# MMP0559 (DJ-1_PfpI domain-containing protein), Methanococcus maripaludis [Q6LZR5]

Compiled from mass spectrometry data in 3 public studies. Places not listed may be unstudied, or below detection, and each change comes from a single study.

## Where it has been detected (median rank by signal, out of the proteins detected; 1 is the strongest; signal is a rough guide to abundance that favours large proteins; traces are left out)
- cultured cells; no. 290 of 730 (3 studies, 210 to 480)
- cultured cells (Methanococcus maripaludis with Desulfovibrio vulgaris); no. 1200 of 3000 (1 study)

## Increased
- HR2 coculture sample 300 vs ancestral coculture [syntrophic coculture of Methanococcus maripaludis and Desulfovibrio vulgaris]: 1.5x (n=5)